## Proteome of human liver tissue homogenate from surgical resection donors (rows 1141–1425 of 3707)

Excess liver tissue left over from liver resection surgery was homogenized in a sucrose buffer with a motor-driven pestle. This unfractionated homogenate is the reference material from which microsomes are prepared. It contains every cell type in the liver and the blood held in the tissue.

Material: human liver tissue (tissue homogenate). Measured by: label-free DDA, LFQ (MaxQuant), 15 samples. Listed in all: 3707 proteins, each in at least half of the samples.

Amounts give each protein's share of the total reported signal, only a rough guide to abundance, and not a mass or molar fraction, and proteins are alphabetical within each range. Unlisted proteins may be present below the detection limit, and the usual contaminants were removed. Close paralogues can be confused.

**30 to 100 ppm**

ACAD9
ACADL
ACBD5
ACSF3
ACTR1A
AFMID
AIMP1
AKR1B1
ALDH16A1
AMBP
ANO10
ANXA11
AP1G1
AP1M1
APOA4
APOD
ARHGAP1
ARPC5
ASGR2
ATP5F1D
ATP5F1E/ATP5F1EP2
ATP5MK
ATP6V1B2
B2M
BASP1
BCKDHB
BCKDK
BID
BPNT1
BSG
BTF3
BZW1
C2orf72
C5
C9
CALU
CAMK2D
CAPN2
CAPZA1
CAPZA2
CAST
CAV1
CCS
CDH1
CHCHD3
CISD1
CISD2
CLINT1
CLPTM1
CLTA
CLTB
CLUH
CMAS
CNP
CNPY2
COBLL1
COQ5
CPOX
CSRP1
CUTA
CYFIP1
CYP2B6
CYP2C19
DCTN1
DCTN2
DDRGK1
DDX3X
DEFA3/DEFA1
DHX15
DNAJA2
DNM1L
DPP4
DSTN
DYSF
EDF1
EHD2
EHD4
EI24
EIF3B
EIF3F
EIF4A2
EIF4A3
EIF4B
EIF4H
ELAVL1
ERO1A
EXOC3L4
F9
FBLN1
FDX1
FLOT2
FN3K
FUCA1
GARS1
GBP1
GCHFR
GFM1
GGCX
GGT1/GGT3P/GGT2P
GK/GK3
GLB1
GLS2
GLYATL1
GMPPB
GNE
GNG12
GPHN
GRPEL1
GYG2
H1-2
HDHD5
HEXA
HLA-C
HNRNPR
HPRT1
HUWE1
HYDIN
IGHV3-33/IGHV3-66/IGHV3-53
IMPDH2
KHDRBS1
L2HGDH
LAMA5
LAMP1
LAMP2
LETM1
LGALS3BP
LMO7
LYPLA1
LYPLAL1
MACROD1
MAGT1
MARCKS
MARS1
MAT2A
MESD
MGLL
MIA2
MRC1
MSRA
MTAP
MVK
MYLK
NACA
NARS1
NASP
NAXE
NBAS
NCLN
NDUFA2
NDUFA5
NDUFA7
NDUFB10
NDUFB4
NDUFS8
NMT1
NOMO1
NOP58
NUDC
OCIAD1
ORM2
OSBP
OTUB1
PALM3
PCBP2
PCMT1
PDHB
PDXP
PFKM
PGAM5
PHKG2
PHPT1
PICALM
PIK3AP1
PKP2
PLIN3
PMPCA
PMPCB
PMVK
POLDIP2
PPCS
PPL
PPP1CA
PPP1R7
PPP6R2
PRPSAP1
PRTN3
PSMC1
PSMD10
PSMD12
PSMD14
PSMD4
PSMD7
PSMD8
PTGR2
PTPA
RAB18
RAB1B
RANBP1
RBKS
RBP4
RMDN2
RMDN3
RNASE2
RPL30
RPL36AL
RPL37A
RPL38
RPS15A
RSU1
RTN3
S100A4
SAMM50
SAT2
SCFD1
SDC1
SDHD
SDSL
SEC11A
SEC13
SEC24A
SEC24C
SEC24D
SELENOO
SEPHS2
SEPSECS
SEPTIN9
SERPIND1
SERPINH1
SF3B1
SF3B3
SFXN5
SH3BGRL3
SLC22A1
SLC25A4
SLC38A3
SLCO1B3
SNRNP200
SNRNP70
SNX2
SNX5
SPCS2
SPG7
SRP14
SRSF1
SRSF2
SSB
SSBP1
SSR3
SSR4
STT3B
SUCLA2
SULT1B1
TFAM
TGFBI
THNSL1
TICAM2/TMED7
TIMM44
TJP2
TMED5
TMEM97
TMPO
TNS1
TNS3
TOLLIP
TPT1
TRIM25
TRIM28
TSN
TUBA4A
TUBB2A/TUBB2B
TWF2
U2AF2
UBE2D3/UBE2D2
UBE2I
UBE2L3
UBQLN1
UBR4
UCHL3
UFM1
UGT2A3
UMPS
USP14
VIL1
WARS1
WDR11